== CP – Ceruloplasmin in Sus scrofa ==

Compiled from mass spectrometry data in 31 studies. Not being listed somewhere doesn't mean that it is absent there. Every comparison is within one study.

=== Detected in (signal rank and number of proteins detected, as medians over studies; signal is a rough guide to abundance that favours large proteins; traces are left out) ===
* blood plasma	rank 9 of 1000 (1 study)
* pituitary gland	rank 76 of 6400 (1 study)
* lung upper lobe	rank 99 of 2900 (1 study)
* right atrium	rank 150 of 5200 (1 study)
* lung	rank 150 of 4600 (1 study)
* blood serum	rank 42 of 320 (1 study)
* lung lower lobe	rank 150 of 3200 (1 study)
* breast	rank 140 of 2200 (1 study)
* left ventricle	rank 220 of 5000 (1 study)
* right ventricle	rank 230 of 5000 (1 study)
* left atrium	rank 240 of 5200 (1 study)
* artery	rank 170 of 2100 (1 study)
* vocal fold	rank 150 of 1600 (1 study)
* small intestine submucosa	rank 140 of 1300 (1 study)
* pancreatic ductal organoids	rank 380 of 8300 (1 study)
* fermented sausage (Sus scrofa with Lactococcus lactis)	rank 300 of 1900 (1 study)
* endometrium	rank 520 of 5100 (1 study)
* heart	rank 280 of 1400 (1 study)
* distal colon	rank 580 of 3200 (1 study)
* stomach fundus	rank 530 of 2400 (1 study)
* heart left ventricle	rank 580 of 2400 (2 studies, 330 to 820)
* proximal colon	rank 710 of 3500 (1 study)
* skeletal muscle	rank 600 of 1900 (2 studies, 460 to 730)
* liver	rank 880 of 3700 (2 studies, 380 to 1400)
* ileum	rank 980 of 3300 (1 study)
* cecum	rank 1100 of 3500 (1 study)
* duodenum	rank 1100 of 3500 (1 study)
* kidney	rank 1000 of 3300 (1 study)
* sperm	rank 760 of 1800 (1 study)
* stomach pylorus	rank 1100 of 3000 (1 study)
* pancreas	rank 1800 of 6500 (2 studies, 970 to 2600)
* jejunum	rank 1700 of 3500 (1 study)
* granulosa cells	rank 2300 of 4300 (1 study)
* longissimus dorsi muscle	rank 3400 of 5100 (1 study)
* anterior pituitary cells	rank 4100 of 6400 (1 study)

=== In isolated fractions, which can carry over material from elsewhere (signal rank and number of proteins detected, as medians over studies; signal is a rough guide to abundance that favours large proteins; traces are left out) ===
* blood plasma, depleted of abundant proteins	rank 24 of 1100 (1 study)
* milk, extracellular vesicles	rank 72 of 280 (1 study)
* artery, decellularized extracellular matrix	rank 220 of 2400 (1 study)
* seminal plasma, extracellular vesicles	rank 300 of 1700 (2 studies, 200 to 400)
* liver, microsomes	rank 370 of 1800 (1 study)

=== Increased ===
* backfat of Ningxiang barrow pigs | 240 days vs 60 days of age | 1.4× (n=3)
* liver of 3-day-old wild-type piglets | born to hyperglycemic mothers vs born to normoglycemic mothers | 1.7× (n=9)
* longissimus dorsi muscle of small-body Lijiang pigs | 6 months vs 0 months old, small-body Lijiang pigs | 11× (n=3)
* skeletal muscle (tibialis cranialis) of 3.5-month-old pigs | Duchenne muscular dystrophy model (DMD exon 52 deletion) vs wild type | 1.9× (n=3)

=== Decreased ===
* decellularized extracellular matrix from pig vocal fold vs native vocal fold tissue of pig | decellularized vs native tissue | 19× (n=6)